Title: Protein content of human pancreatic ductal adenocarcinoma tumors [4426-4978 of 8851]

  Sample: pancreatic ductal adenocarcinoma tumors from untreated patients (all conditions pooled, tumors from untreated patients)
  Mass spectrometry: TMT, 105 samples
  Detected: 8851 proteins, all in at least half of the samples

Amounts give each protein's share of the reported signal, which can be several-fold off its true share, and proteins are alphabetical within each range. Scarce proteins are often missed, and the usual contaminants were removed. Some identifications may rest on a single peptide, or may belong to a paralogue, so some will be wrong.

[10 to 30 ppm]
  AAGAB (Alpha- and gamma-adaptin-binding protein p34)
  AARS2 (Alanine--tRNA ligase, mitochondrial)
  AASS (Alpha-aminoadipic semialdehyde synthase, mitochondrial)
  ABCC4 (ATP-binding cassette sub-family C member 4)
  ABHD16A (Phosphatidylserine lipase ABHD16A)
  ABI3 (ABI gene family member 3)
  ACAP1 (Arf-GAP with coiled-coil, ANK repeat and PH domain-containing protein 1)
  ACBD6 (Acyl-CoA-binding domain-containing protein 6)
  ACTN2 (Alpha-actinin-2)
  ACYP2 (Acylphosphatase-2)
  ADA2 (Adenosine deaminase 2)
  ADAMTS12 (A disintegrin and metalloproteinase with thrombospondin motifs 12)
  ADSS1 (Adenylosuccinate synthetase isozyme 1)
  AGAP1 (Arf-GAP with GTPase, ANK repeat and PH domain-containing protein 1)
  AGAP3 (Arf-GAP with GTPase, ANK repeat and PH domain-containing protein 3)
  AGPAT1 (1-acyl-sn-glycerol-3-phosphate acyltransferase alpha)
  AGPAT5 (1-acyl-sn-glycerol-3-phosphate acyltransferase epsilon)
  AIFM2 (Ferroptosis suppressor protein 1)
  AKAP17A (A-kinase anchor protein 17A)
  AKT1S1 (Proline-rich AKT1 substrate 1)
  AKT3 (RAC-gamma serine/threonine-protein kinase)
  ALDH1A2 (Retinal dehydrogenase 2)
  ALDH3A1 (Aldehyde dehydrogenase, dimeric NADP-preferring)
  ALPL (Alkaline phosphatase, tissue-nonspecific isozyme)
  ANKRD22 (Ankyrin repeat domain-containing protein 22)
  ANKRD28 (Serine/threonine-protein phosphatase 6 regulatory ankyrin repeat subunit A)
  ANTXR1 (Anthrax toxin receptor 1)
  ANXA9 (Annexin A9)
  APOBEC3C (DNA dC->dU-editing enzyme APOBEC-3C)
  AQR (RNA helicase aquarius)
  ARFRP1 (ADP-ribosylation factor-related protein 1)
  ARG1 (Arginase-1)
  ARHGAP10 (Rho GTPase-activating protein 10)
  ARHGAP26 (Rho GTPase-activating protein 26)
  ARID1A (AT-rich interactive domain-containing protein 1A)
  ARID4A (AT-rich interactive domain-containing protein 4A)
  ARIH2 (E3 ubiquitin-protein ligase ARIH2)
  ARL2 (ADP-ribosylation factor-like protein 2)
  ARMC6 (Armadillo repeat-containing protein 6)
  ARSL (Arylsulfatase L)
  ASRGL1 (Isoaspartyl peptidase/L-asparaginase)
  ATG12 (Ubiquitin-like protein ATG12)
  ATG4B (Cysteine protease ATG4B)
  ATP11B (Phospholipid-transporting ATPase IF)
  ATP8B1 (Phospholipid-transporting ATPase IC)
  B4GALT4 (Beta-1,4-galactosyltransferase 4)
  BAD (Bcl2-associated agonist of cell death)
  BAZ2A (Bromodomain adjacent to zinc finger domain protein 2A)
  BCKDK (Branched-chain alpha-ketoacid dehydrogenase kinase)
  BCL10 (B-cell lymphoma/leukemia 10)
  BECN1 (Beclin-1)
  BLOC1S2 (Biogenesis of lysosome-related organelles complex 1 subunit 2)
  BLOC1S3 (Biogenesis of lysosome-related organelles complex 1 subunit 3)
  BMP2K (BMP-2-inducible protein kinase)
  BPTF (Nucleosome-remodeling factor subunit BPTF)
  BST2 (Bone marrow stromal antigen 2)
  BTK (Tyrosine-protein kinase BTK)
  BUD13 (BUD13 homolog)
  C18orf32 (UPF0729 protein C18orf32)
  C9orf78 (Splicing factor C9orf78)
  CADM1 (Cell adhesion molecule 1)
  CAMK1D (Calcium/calmodulin-dependent protein kinase type 1D)
  CAMSAP2 (Calmodulin-regulated spectrin-associated protein 2)
  CASP10 (Caspase-10)
  CBL (E3 ubiquitin-protein ligase CBL)
  CCDC186 (Coiled-coil domain-containing protein 186)
  CCDC86 (Coiled-coil domain-containing protein 86)
  CCDC97 (Coiled-coil domain-containing protein 97)
  CCDC9B (Coiled-coil domain-containing protein 9B)
  CCL18 (C-C motif chemokine 18)
  CCPG1 (Cell cycle progression protein 1)
  CD38 (ADP-ribosyl cyclase/cyclic ADP-ribose hydrolase 1)
  CD82 (CD82 antigen)
  CD93 (Complement component C1q receptor)
  CDC16 (Cell division cycle protein 16 homolog)
  CDC26 (Anaphase-promoting complex subunit CDC26)
  CDH13 (Cadherin-13)
  CDH5 (Cadherin-5)
  CDK1 (Cyclin-dependent kinase 1)
  CDK12 (Cyclin-dependent kinase 12)
  CDK5 (Cyclin-dependent kinase 5)
  CDK9 (Cyclin-dependent kinase 9)
  CEBPZ (CCAAT/enhancer-binding protein zeta)
  CEP120 (Centrosomal protein of 120 kDa)
  CHCHD4 (Mitochondrial intermembrane space import and assembly protein 40)
  CHD2 (Chromodomain-helicase-DNA-binding protein 2)
  CHD6 (Chromodomain-helicase-DNA-binding protein 6)
  CHI3L1 (Chitinase-3-like protein 1)
  CHMP4A (Charged multivesicular body protein 4a)
  CHMP7 (Charged multivesicular body protein 7)
  CHUK (Inhibitor of nuclear factor kappa-B kinase subunit alpha)
  CLCN3 (H(+)/Cl(-) exchange transporter 3)
  CLDN3 (Claudin-3)
  CLPTM1 (Putative lipid scramblase CLPTM1)
  CMC2 (COX assembly mitochondrial protein 2 homolog)
  CNNM4 (Metal transporter CNNM4)
  CNOT10 (CCR4-NOT transcription complex subunit 10)
  CNPY2 (Protein canopy homolog 2)
  COA3 (Cytochrome c oxidase assembly factor 3 homolog, mitochondrial)
  COL10A1 (Collagen alpha-1(X) chain)
  COMMD1 (COMM domain-containing protein 1)
  COMMD5 (COMM domain-containing protein 5)
  CPNE2 (Copine-2)
  CPSF4 (Cleavage and polyadenylation specificity factor subunit 4)
  CPZ (Carboxypeptidase Z)
  CRTAC1 (Cartilage acidic protein 1)
  CRTC3 (CREB-regulated transcription coactivator 3)
  CSTF2T (Cleavage stimulation factor subunit 2 tau variant)
  CTIF (CBP80/20-dependent translation initiation factor)
  CUTC (Copper homeostasis protein cutC homolog)
  CWC22 (Pre-mRNA-splicing factor CWC22 homolog)
  CWC27 (Spliceosome-associated protein CWC27 homolog)
  CYLD (Ubiquitin carboxyl-terminal hydrolase CYLD)
  DAGLB (Diacylglycerol lipase-beta)
  DDA1 (DET1- and DDB1-associated protein 1)
  DDX3Y (ATP-dependent RNA helicase DDX3Y)
  DDX52 (Probable ATP-dependent RNA helicase DDX52)
  DDX55 (ATP-dependent RNA helicase DDX55)
  DHRS3 (Short-chain dehydrogenase/reductase 3)
  DHRS9 (Dehydrogenase/reductase SDR family member 9)
  DHX8 (ATP-dependent RNA helicase DHX8)
  DIP2A (Disco-interacting protein 2 homolog A)
  DMTN (Dematin)
  DNAAF5 (Dynein axonemal assembly factor 5)
  DNAJA4 (DnaJ homolog subfamily A member 4)
  DNMT1 (DNA (cytosine-5)-methyltransferase 1)
  DOCK6 (Dedicator of cytokinesis protein 6)
  DUOX2 (Dual oxidase 2)
  DVL2 (Segment polarity protein dishevelled homolog DVL-2)
  DYNLT1 (Dynein light chain Tctex-type 1)
  DYNLT3 (Dynein light chain Tctex-type 3)
  ECM2 (Extracellular matrix protein 2)
  EFHD1 (EF-hand domain-containing protein D1)
  EFNB1 (Ephrin-B1)
  EHD3 (EH domain-containing protein 3)
  EIF1 (Eukaryotic translation initiation factor 1)
  EIF3C (Eukaryotic translation initiation factor 3 subunit C)
  EIF4ENIF1 (Eukaryotic translation initiation factor 4E transporter)
  ELF1 (ETS-related transcription factor Elf-1)
  ELMO3 (Engulfment and cell motility protein 3)
  ELP4 (Elongator complex protein 4)
  EMC4 (ER membrane protein complex subunit 4)
  EMC7 (Endoplasmic reticulum membrane protein complex subunit 7)
  EMG1 (Ribosomal RNA small subunit methyltransferase NEP1)
  EMSY (BRCA2-interacting transcriptional repressor EMSY)
  ENSG00000152061
  ENSG00000186184
  EPDR1 (Mammalian ependymin-related protein 1)
  EPM2AIP1 (EPM2A-interacting protein 1)
  EPN2 (Epsin-2)
  EPSTI1 (Epithelial-stromal interaction protein 1)
  EXOC6 (Exocyst complex component 6)
  EXOSC1 (Exosome complex component CSL4)
  EXOSC4 (Exosome complex component RRP41)
  EXT2 (Exostosin-2)
  FARP2 (FERM, ARHGEF and pleckstrin domain-containing protein 2)
  FBN3 (Fibrillin-3)
  FBXO22 (F-box only protein 22)
  FBXO7 (F-box only protein 7)
  FCHSD1 (F-BAR and double SH3 domains protein 1)
  FCHSD2 (F-BAR and double SH3 domains protein 2)
  FCN3 (Ficolin-3)
  FERMT1 (Fermitin family homolog 1)
  FETUB (Fetuin-B)
  FGGY (FGGY carbohydrate kinase domain-containing protein)
  FHL5 (Four and a half LIM domains protein 5)
  FLAD1 (FAD synthase)
  FNBP4 (Formin-binding protein 4)
  FRAS1 (Extracellular matrix organizing protein FRAS1)
  FTSJ3 (pre-rRNA 2'-O-ribose RNA methyltransferase FTSJ3)
  FUT8 (Alpha-(1,6)-fucosyltransferase)
  FXN (Frataxin, mitochondrial)
  GABPB1 (GA-binding protein subunit beta-1)
  GALNT1 (Polypeptide N-acetylgalactosaminyltransferase 1)
  GAMT (Guanidinoacetate N-methyltransferase)
  GBA2 (Non-lysosomal glucosylceramidase)
  GCFC2 (Intron Large complex component GCFC2)
  GGACT (Gamma-glutamylaminecyclotransferase)
  GNL2 (Nucleolar GTP-binding protein 2)
  GOLGA1 (Golgin subfamily A member 1)
  GPALPP1 (GPALPP motifs-containing protein 1)
  GPSM3 (G-protein-signaling modulator 3)
  GSK3B (Glycogen synthase kinase-3 beta)
  GSPT2 (Eukaryotic peptide chain release factor GTP-binding subunit ERF3B)
  GTF3C3 (General transcription factor 3C polypeptide 3)
  GTF3C4 (General transcription factor 3C polypeptide 4)
  GUCY1A1 (Guanylate cyclase soluble subunit alpha-1)
  HACL1 (2-hydroxyacyl-CoA lyase 1)
  HAT1 (Histone acetyltransferase type B catalytic subunit)
  HAX1 (HCLS1-associated protein X-1)
  HDAC10 (Polyamine deacetylase HDAC10)
  HDDC2 (5'-deoxynucleotidase HDDC2)
  HECA (Headcase protein homolog)
  HERC1 (Probable E3 ubiquitin-protein ligase HERC1)
  HGD (Homogentisate 1,2-dioxygenase)
  HIKESHI (Protein Hikeshi)
  HLA-E (HLA class I histocompatibility antigen, alpha chain E)
  HLCS (Biotin--protein ligase)
  HMOX1 (Heme oxygenase 1)
  HNRNPA1 (Heterogeneous nuclear ribonucleoprotein A1)
  HPF1 (Histone PARylation factor 1)
  HSD17B7 (3-keto-steroid reductase/17-beta-hydroxysteroid dehydrogenase 7)
  HSPA1L (Heat shock 70 kDa protein 1-like)
  HTRA2 (Serine protease HTRA2, mitochondrial)
  ICA1 (Islet cell autoantigen 1)
  ICAM3 (Intercellular adhesion molecule 3)
  IFIT2 (Interferon-induced protein with tetratricopeptide repeats 2)
  IGHV3-64D (Immunoglobulin heavy variable 3-64D)
  IGLV2-11 (Immunoglobulin lambda variable 2-11)
  INS (Insulin)
  INTS12 (Integrator complex subunit 12)
  INTS14 (Integrator complex subunit 14)
  IPO11 (Importin-11)
  IRAG1 (Inositol 1,4,5-triphosphate receptor associated 1)
  IRAK3 (Interleukin-1 receptor-associated kinase 3)
  IRF2 (Interferon regulatory factor 2)
  ITFG1 (T-cell immunomodulatory protein)
  ITPK1 (Inositol-tetrakisphosphate 1-kinase)
  ITPR1 (Inositol 1,4,5-trisphosphate-gated calcium channel ITPR1)
  JAGN1 (Protein jagunal homolog 1)
  KAT7 (Histone acetyltransferase KAT7)
  KBTBD11 (Kelch repeat and BTB domain-containing protein 11)
  KCTD14 (BTB/POZ domain-containing protein KCTD14)
  KHDRBS3 (KH domain-containing, RNA-binding, signal transduction-associated protein 3)
  KIF13A (Kinesin-like protein KIF13A)
  KIF26B (Kinesin-like protein KIF26B)
  KLC2 (Kinesin light chain 2)
  KRR1 (KRR1 small subunit processome component homolog)
  L2HGDH (L-2-hydroxyglutarate dehydrogenase, mitochondrial)
  LARP4 (La-related protein 4)
  LDB3 (LIM domain-binding protein 3)
  LEO1 (RNA polymerase-associated protein LEO1)
  LITAF (Lipopolysaccharide-induced tumor necrosis factor-alpha factor)
  LLGL1 (Lethal(2) giant larvae protein homolog 1)
  LMAN2L (VIP36-like protein)
  LOX (Protein-lysine 6-oxidase)
  LPCAT1 (Lysophosphatidylcholine acyltransferase 1)
  LPCAT3 (Lysophospholipid acyltransferase 5)
  LRATD2 (Protein LRATD2)
  LRCH1 (Leucine-rich repeat and calponin homology domain-containing protein 1)
  LRRC15 (Leucine-rich repeat-containing protein 15)
  LY6D (Lymphocyte antigen 6D)
  LZTR1 (Leucine-zipper-like transcriptional regulator 1)
  MAGI1 (Membrane-associated guanylate kinase, WW and PDZ domain-containing protein 1)
  MAN1A2 (Mannosyl-oligosaccharide 1,2-alpha-mannosidase IB)
  MAPK1IP1L (MAPK-interacting and spindle-stabilizing protein-like)
  MAPKAP1 (Target of rapamycin complex 2 subunit MAPKAP1)
  MAPKAPK3 (MAP kinase-activated protein kinase 3)
  MARK3 (MAP/microtubule affinity-regulating kinase 3)
  MDN1 (Midasin)
  MELTF (Melanotransferrin)
  MET (Hepatocyte growth factor receptor)
  MFSD10 (Major facilitator superfamily domain-containing protein 10)
  MGAT1 (Alpha-1,3-mannosyl-glycoprotein 2-beta-N-acetylglucosaminyltransferase)
  MIF4GD (MIF4G domain-containing protein)
  MLST8 (Target of rapamycin complex subunit LST8)
  MMP11 (Stromelysin-3)
  MOB2 (MOB kinase activator 2)
  MOCS3 (Adenylyltransferase and sulfurtransferase MOCS3)
  MORF4L1 (Mortality factor 4-like protein 1)
  MRPL17 (Large ribosomal subunit protein bL17m)
  MRPL19 (Large ribosomal subunit protein bL19m)
  MRPL24 (Large ribosomal subunit protein uL24m)
  MRPL27 (Large ribosomal subunit protein bL27m)
  MRPL3 (Large ribosomal subunit protein uL3m)
  MRPL37 (Large ribosomal subunit protein mL37)
  MRPL39 (Large ribosomal subunit protein mL39)
  MRPL4 (Large ribosomal subunit protein uL4m)
  MRPL43 (Large ribosomal subunit protein mL43)
  MRPL53 (Large ribosomal subunit protein mL53)
  MRPS16 (Small ribosomal subunit protein bS16m)
  MRPS23 (Small ribosomal subunit protein mS23)
  MRPS30 (Large ribosomal subunit protein mL65)
  MRPS6 (Small ribosomal subunit protein bS6m)
  MRPS7 (Small ribosomal subunit protein uS7m)
  MRTFB (Myocardin-related transcription factor B)
  MSR1 (Macrophage scavenger receptor types I and II)
  MTHFD2 (Bifunctional methylenetetrahydrofolate dehydrogenase/cyclohydrolase, mitochondrial)
  MTIF3 (Translation initiation factor IF-3, mitochondrial)
  MTM1 (Myotubularin)
  MTMR6 (Phosphatidylinositol-3,5-bisphosphate 3-phosphatase MTMR6)
  MYADM (Myeloid-associated differentiation marker)
  NABP2 (SOSS complex subunit B1)
  NADSYN1 (Glutamine-dependent NAD(+) synthetase)
  NAV1 (Neuron navigator 1)
  NBEAL1 (Neurobeachin-like protein 1)
  NBL1 (Neuroblastoma suppressor of tumorigenicity 1)
  NCAM1 (Neural cell adhesion molecule 1)
  NCOR1 (Nuclear receptor corepressor 1)
  NDUFA9 (NADH dehydrogenase [ubiquinone] 1 alpha subcomplex subunit 9, mitochondrial)
  NDUFB3 (NADH dehydrogenase [ubiquinone] 1 beta subcomplex subunit 3)
  NEDD4 (E3 ubiquitin-protein ligase NEDD4)
  NEK1 (Serine/threonine-protein kinase Nek1)
  NF1 (Neurofibromin)
  NF2 (Merlin)
  NFKBIE (NF-kappa-B inhibitor epsilon)
  NKIRAS2 (NF-kappa-B inhibitor-interacting Ras-like protein 2)
  NKRF (NF-kappa-B-repressing factor)
  NLRX1 (NLR family member X1)
  NMRAL1 (NmrA-like family domain-containing protein 1)
  NMT2 (Glycylpeptide N-tetradecanoyltransferase 2)
  NOL6 (Nucleolar protein 6)
  NOL7 (U3 small nucleolar RNA-associated protein NOL7)
  NOP10 (H/ACA ribonucleoprotein complex subunit 3)
  NOP16 (Nucleolar protein 16)
  NPM3 (Nucleoplasmin-3)
  NPNT (Nephronectin)
  NR3C1 (Glucocorticoid receptor)
  NRAS (GTPase NRas)
  NSRP1 (Nuclear speckle splicing regulatory protein 1)
  NT5DC2 (5'-nucleotidase domain-containing protein 2)
  NTM (Neurotrimin)
  NUBPL (Iron-sulfur cluster transfer protein NUBPL)
  NUDT16 (U8 snoRNA-decapping enzyme)
  NUDT4 (Diphosphoinositol polyphosphate phosphohydrolase 2)
  NUP188 (Nucleoporin NUP188)
  OAS1 (2'-5'-oligoadenylate synthase 1)
  OSBPL1A (Oxysterol-binding protein-related protein 1)
  OSBPL7 (Oxysterol-binding protein-related protein 7)
  OTC (Ornithine transcarbamylase, mitochondrial)
  OTUD4 (OTU domain-containing protein 4)
  OTUD7B (OTU domain-containing protein 7B)
  OXA1L (Mitochondrial inner membrane protein OXA1L)
  PABPC1L (Polyadenylate-binding protein 1-like)
  PADI2 (Protein-arginine deiminase type-2)
  PAPLN (Papilin)
  PARVG (Gamma-parvin)
  PATJ (InaD-like protein)
  PCF11 (Pre-mRNA cleavage complex 2 protein Pcf11)
  PCMTD1 (Protein-L-isoaspartate O-methyltransferase domain-containing protein 1)
  PCYOX1L (Prenylcysteine oxidase 1-like)
  PDGFRL (Platelet-derived growth factor receptor-like protein)
  PECR (Peroxisomal trans-2-enoyl-CoA reductase)
  PGLYRP1 (Peptidoglycan recognition protein 1)
  PHAX (Phosphorylated adapter RNA export protein)
  PHC2 (Polyhomeotic-like protein 2)
  PHF14 (PHD finger protein 14)
  PIGS (GPI-anchor transamidase component PIGS)
  PIK3CD (Phosphatidylinositol 4,5-bisphosphate 3-kinase catalytic subunit delta isoform)
  PIK3R4 (Phosphoinositide 3-kinase regulatory subunit 4)
  PLAUR (Urokinase plasminogen activator surface receptor)
  PLD1 (Phospholipase D1)
  PLEK2 (Pleckstrin-2)
  PLEKHA1 (Pleckstrin homology domain-containing family A member 1)
  PLEKHS1 (Pleckstrin homology domain-containing family S member 1)
  PNISR (Arginine/serine-rich protein PNISR)
  POLD3 (DNA polymerase delta subunit 3)
  POTEI (POTE ankyrin domain family member I)
  PPFIBP2 (Liprin-beta-2)
  PPIP5K2 (Inositol hexakisphosphate and diphosphoinositol-pentakisphosphate kinase 2)
  PPP1R37 (Protein phosphatase 1 regulatory subunit 37)
  PPP2R5C (Serine/threonine-protein phosphatase 2A 56 kDa regulatory subunit gamma isoform)
  PPP2R5E (Serine/threonine-protein phosphatase 2A 56 kDa regulatory subunit epsilon isoform)
  PPP3CB (Serine/threonine-protein phosphatase 2B catalytic subunit beta isoform)
  PPP4C (Serine/threonine-protein phosphatase 4 catalytic subunit)
  PRKAR1B (cAMP-dependent protein kinase type I-beta regulatory subunit)
  PRKD2 (Serine/threonine-protein kinase D2)
  PRPF38A (Pre-mRNA-splicing factor 38A)
  PRUNE1 (Exopolyphosphatase PRUNE1)
  PSMG2 (Proteasome assembly chaperone 2)
  PSPH (Phosphoserine phosphatase)
  PSTPIP1 (Proline-serine-threonine phosphatase-interacting protein 1)
  PTCD3 (Small ribosomal subunit protein mS39)
  PTGR3 (Prostaglandin reductase 3)
  PTGS2 (Prostaglandin G/H synthase 2)
  PTP4A2 (Protein tyrosine phosphatase type IVA 2)
  PUM1 (Pumilio homolog 1)
  PUM3 (Pumilio homolog 3)
  PZP (Pregnancy zone protein)
  QSOX2 (Sulfhydryl oxidase 2)
  RAB24 (Ras-related protein Rab-24)
  RAB29 (Ras-related protein Rab-7L1)
  RAB32 (Ras-related protein Rab-32)
  RABAC1 (Prenylated Rab acceptor protein 1)
  RALGAPA2 (Ral GTPase-activating protein subunit alpha-2)
  RAP2B (Ras-related protein Rap-2b)
  RASAL1 (RasGAP-activating-like protein 1)
  RASAL3 (RAS protein activator like-3)
  RASSF2 (Ras association domain-containing protein 2)
  RBM33 (RNA-binding protein 33)
  RBM4 (RNA-binding protein 4)
  RBPJ (Recombining binding protein suppressor of hairless)
  RBPMS (RNA-binding protein with multiple splicing)
  RBSN (Rabenosyn-5)
  RCOR1 (REST corepressor 1)
  REEP6 (Receptor expression-enhancing protein 6)
  REG4 (Regenerating islet-derived protein 4)
  REL (Proto-oncogene c-Rel)
  RFC2 (Replication factor C subunit 2)
  RFC5 (Replication factor C subunit 5)
  RFK (Riboflavin kinase)
  RHOT1 (Mitochondrial Rho GTPase 1)
  RHPN2 (Rhophilin-2)
  RICTOR (Rapamycin-insensitive companion of mTOR)
  RILPL1 (RILP-like protein 1)
  RINT1 (RAD50-interacting protein 1)
  RNF123 (E3 ubiquitin-protein ligase RNF123)
  RNGTT (mRNA-capping enzyme)
  RPL22L1 (Ribosomal protein eL22-like)
  RPL26L1 (Ribosomal protein uL24-like)
  RPS4Y1 (Small ribosomal subunit protein eS4, Y isoform 1)
  RPS6KA4 (Ribosomal protein S6 kinase alpha-4)
  RRP15 (RRP15-like protein)
  RSBN1L (Lysine-specific demethylase RSBN1L)
  RSRC1 (Serine/Arginine-related protein 53)
  RTKN (Rhotekin)
  RTN1 (Reticulon-1)
  RUFY2 (RUN and FYVE domain-containing protein 2)
  RUNX1 (Runt-related transcription factor 1)
  RWDD1 (RWD domain-containing protein 1)
  SAMD4B (Protein Smaug homolog 2)
  SAMSN1 (SAM domain-containing protein SAMSN-1)
  SAP130 (Histone deacetylase complex subunit SAP130)
  SBF1 (Myotubularin-related protein 5)
  SBSPON (Somatomedin-B and thrombospondin type-1 domain-containing protein)
  SCAMP4 (Secretory carrier-associated membrane protein 4)
  SDC1 (Syndecan-1)
  SDCCAG8 (Serologically defined colon cancer antigen 8)
  SDR16C5 (Epidermal retinol dehydrogenase 2)
  SEPTIN1 (Septin-1)
  SGSM3 (Small G protein signaling modulator 3)
  SHANK2 (SH3 and multiple ankyrin repeat domains protein 2)
  SHOC2 (Leucine-rich repeat protein SHOC-2)
  SHPRH (E3 ubiquitin-protein ligase SHPRH)
  SIL1 (Nucleotide exchange factor SIL1)
  SIRT5 (NAD-dependent protein deacylase sirtuin-5, mitochondrial)
  SLC17A5 (Sialin)
  SLC25A15 (Mitochondrial ornithine transporter 1)
  SLC27A1 (Long-chain fatty acid transport protein 1)
  SLC38A10 (Solute carrier family 38 member 10)
  SLC4A2 (Anion exchange protein 2)
  SLU7 (Pre-mRNA-splicing factor SLU7)
  SMAD2 (Mothers against decapentaplegic homolog 2)
  SMAD3 (Mothers against decapentaplegic homolog 3)
  SMC5 (Structural maintenance of chromosomes protein 5)
  SMC6 (Structural maintenance of chromosomes protein 6)
  SMG8 (Nonsense-mediated mRNA decay factor SMG8)
  SMPDL3A (Cyclic GMP-AMP phosphodiesterase SMPDL3A)
  SNX17 (Sorting nexin-17)
  SNX29 (Sorting nexin-29)
  SNX30 (Sorting nexin-30)
  SNX33 (Sorting nexin-33)
  SNX8 (Sorting nexin-8)
  SOAT1 (Sterol O-acyltransferase 1)
  SP3 (Transcription factor Sp3)
  SPAG7 (Sperm-associated antigen 7)
  SPEN (Msx2-interacting protein)
  SPG7 (Mitochondrial inner membrane m-AAA protease component paraplegin)
  SPPL2A (Signal peptide peptidase-like 2A)
  SPRYD4 (SPRY domain-containing protein 4)
  STAU2 (Double-stranded RNA-binding protein Staufen homolog 2)
  STEAP3 (Metalloreductase STEAP3)
  STRIP1 (Striatin-interacting protein 1)
  STX17 (Syntaxin-17)
  STX3 (Syntaxin-3)
  STXBP5 (Syntaxin-binding protein 5)
  SUPV3L1 (ATP-dependent RNA helicase SUPV3L1, mitochondrial)
  SURF6 (Surfeit locus protein 6)
  SYNC (Syncoilin)
  SYNJ1 (Synaptojanin-1)
  TACC2 (Transforming acidic coiled-coil-containing protein 2)
  TACO1 (Translational activator of cytochrome c oxidase 1)
  TAF7 (Transcription initiation factor TFIID subunit 7)
  TAMM41 (Phosphatidate cytidylyltransferase, mitochondrial)
  TANC1 (Protein TANC1)
  TANGO2 (Transport and Golgi organization protein 2 homolog)
  TAOK1 (Serine/threonine-protein kinase TAO1)
  TAP2 (Antigen peptide transporter 2)
  TAPBPL (Tapasin-related protein)
  TASOR (Protein TASOR)
  TAX1BP1 (Tax1-binding protein 1)
  TBC1D1 (TBC1 domain family member 1)
  TCEA3 (Transcription elongation factor A protein 3)
  TCF25 (Ribosome quality control complex subunit TCF25)
  TEP1 (Telomerase protein component 1)
  TEX264 (Testis-expressed protein 264)
  TFIP11 (Tuftelin-interacting protein 11)
  THEMIS2 (Protein THEMIS2)
  THTPA (Thiamine-triphosphatase)
  TIMM8B (Mitochondrial import inner membrane translocase subunit Tim8 B)
  TLE3 (Transducin-like enhancer protein 3)
  TLE5 (TLE family member 5)
  TMEM106B (Transmembrane protein 106B)
  TMEM181 (Transmembrane protein 181)
  TMEM30A (Cell cycle control protein 50A)
  TMEM41B (Transmembrane protein 41B)
  TMEM87B (Transmembrane protein 87B)
  TNFAIP6 (Tumor necrosis factor-inducible gene 6 protein)
  TOMM20 (Mitochondrial import receptor subunit TOM20 homolog)
  TRAPPC11 (Trafficking protein particle complex subunit 11)
  TRAPPC9 (Trafficking protein particle complex subunit 9)
  TRIAP1 (TP53-regulated inhibitor of apoptosis 1)
  TRIM22 (E3 ubiquitin-protein ligase TRIM22)
  TRIM3 (Tripartite motif-containing protein 3)
  TRIM38 (E3 ubiquitin-protein ligase TRIM38)
  TRIM4 (E3 ubiquitin-protein ligase TRIM4)
  TRIM56 (E3 ubiquitin-protein ligase TRIM56)
  TRIM65 (E3 ubiquitin-protein ligase TRIM65)
  TRIP4 (Activating signal cointegrator 1)
  TRMT1 (tRNA (guanine(26)-N(2))-dimethyltransferase)
  TRMT11 (tRNA (guanine(10)-N(2))-methyltransferase TRMT11)
  TRMT1L (tRNA (guanine(27)-N(2))-dimethyltransferase)
  TSPAN1 (Tetraspanin-1)
  TTC9C (Tetratricopeptide repeat protein 9C)
  TXNDC11 (Thioredoxin domain-containing protein 11)
  TXNIP (Thioredoxin-interacting protein)
  UBAC1 (Ubiquitin-associated domain-containing protein 1)
  UBAP2 (Ubiquitin-associated protein 2)
  UBE2G1 (Ubiquitin-conjugating enzyme E2 G1)
  UBE2G2 (Ubiquitin-conjugating enzyme E2 G2)
  UBE2J1 (Ubiquitin-conjugating enzyme E2 J1)
  UBE2Q1 (Ubiquitin-conjugating enzyme E2 Q1)
  UBE4B (Ubiquitin conjugation factor E4 B)
  UBQLN1 (Ubiquilin-1)
  UBR2 (E3 ubiquitin-protein ligase UBR2)
  UBR5 (E3 ubiquitin-protein ligase UBR5)
  UNC13D (Protein unc-13 homolog D)
  USE1 (Vesicle transport protein USE1)
  USP11 (Ubiquitin carboxyl-terminal hydrolase 11)
  USP13 (Ubiquitin carboxyl-terminal hydrolase 13)
  USP48 (Ubiquitin carboxyl-terminal hydrolase 48)
  UTP11 (Probable U3 small nucleolar RNA-associated protein 11)
  UTP4 (U3 small nucleolar RNA-associated protein 4 homolog)
  VAMP3 (Vesicle-associated membrane protein 3)
  VEZF1 (Vascular endothelial zinc finger 1)
  VPS13A (Intermembrane lipid transfer protein VPS13A)
  VPS26C (Vacuolar protein sorting-associated protein 26C)
  VPS37B (Vacuolar protein sorting-associated protein 37B)
  VPS39 (Vam6/Vps39-like protein)
  VPS41 (Vacuolar protein sorting-associated protein 41 homolog)
  VSIR (V-type immunoglobulin domain-containing suppressor of T-cell activation)
  WAC (WW domain-containing adapter protein with coiled-coil)
  WASHC2A (WASH complex subunit 2A)
  WASHC2C (WASH complex subunit 2C)
  WDR35 (WD repeat-containing protein 35)
  WDR48 (WD repeat-containing protein 48)
  WDR7 (WD repeat-containing protein 7)
  WDR70 (WD repeat-containing protein 70)
  WFDC2 (WAP four-disulfide core domain protein 2)
  WIPI2 (WD repeat domain phosphoinositide-interacting protein 2)
  WWTR1 (WW domain-containing transcription regulator protein 1)
  XDH (Xanthine dehydrogenase/oxidase)
  XIAP (E3 ubiquitin-protein ligase XIAP)
  XPC (DNA repair protein complementing XP-C cells)
  XPO4 (Exportin-4)
  YES1 (Tyrosine-protein kinase Yes)
  ZFP36L1 (mRNA decay activator protein ZFP36L1)
  ZFP36L2 (mRNA decay activator protein ZFP36L2)
  ZFPL1 (Zinc finger protein-like 1)
  ZFYVE1 (Zinc finger FYVE domain-containing protein 1)
  ZFYVE16 (Zinc finger FYVE domain-containing protein 16)
  ZKSCAN1 (Zinc finger protein with KRAB and SCAN domains 1)
  ZMYM2 (Zinc finger MYM-type protein 2)